**Heterogeneous nuclear ribonucleoprotein K (HNRNPK), Bos taurus [Q3T0D0]**

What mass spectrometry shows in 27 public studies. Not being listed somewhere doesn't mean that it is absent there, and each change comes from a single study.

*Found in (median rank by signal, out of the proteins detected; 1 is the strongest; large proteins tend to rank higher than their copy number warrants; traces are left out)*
- testis | rank 83 of 4400 (1 study)
- anterior pituitary | rank 77 of 3800 (1 study)
- MDBK cells (Bos taurus with Caprine alphaherpesvirus 1) | rank 75 of 3100 (1 study)
- MDBK cells | rank 76 of 3100 (1 study)
- cumulus cells | rank 63 of 2100 (1 study)
- granulosa cells | rank 92 of 4100 (1 study)
- blastocyst | rank 74 of 2200 (2 studies, 60 to 88)
- corpus luteum | rank 78 of 1700 (1 study)
- arcuate nucleus | rank 130 of 4300 (1 study)
- kidney | rank 150 of 5200 (1 study)
- myoblasts | rank 150 of 4800 (1 study)
- endometrial epithelial cells | rank 97 of 1700 (1 study)
- submandibular gland | rank 140 of 3100 (1 study)
- rumen epithelium | rank 180 of 3000 (1 study)
- embryo | rank 240 of 1700 (1 study)
- oocytes | rank 150 of 560 (1 study)
- milk somatic cells | rank 280 of 1500 (1 study)
- 8-12 cell embryo | rank 370 of 1600 (1 study)
- liver | rank 260 of 720 (1 study)
- cerebral cortex | rank 360 of 1200 (1 study)
- vitreous humor | rank 400 of 1200 (1 study)
- rumen wall | rank 340 of 560 (1 study)
- skeletal muscle | rank 460 of 940 (1 study)
- 4-6 cell embryo | rank 860 of 1600 (1 study)

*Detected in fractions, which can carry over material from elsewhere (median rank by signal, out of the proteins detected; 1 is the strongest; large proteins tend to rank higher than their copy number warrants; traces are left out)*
- BL20 cells, extracellular vesicles (Bos taurus with Theileria annulata) | rank 80 of 810 (1 study)
- vitreous humor, extracellular vesicles | rank 100 of 970 (1 study)
- endometrium, decellularized extracellular matrix | rank 160 of 1900 (1 study)
- oviduct, decellularized extracellular matrix | rank 200 of 2500 (1 study)
- uterine fluid, extracellular vesicles | rank 160 of 1600 (2 studies, 63 to 260)
- ovarian cortex, decellularized extracellular matrix | rank 210 of 1900 (1 study)
- ovarian medulla, decellularized extracellular matrix | rank 250 of 2200 (1 study)
- rod outer segments, membranes | rank 480 of 2900 (1 study)
- heart, mitochondria | rank 650 of 3500 (1 study)

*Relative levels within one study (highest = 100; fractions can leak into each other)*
- blastocyst 100, 8-12 cell embryo 22, 4-6 cell embryo 8

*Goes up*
- blastocyst vs 8-12 cell stage, in pools of 4 in vivo-developed embryos from Holstein donor cows: 3.4x (n=4)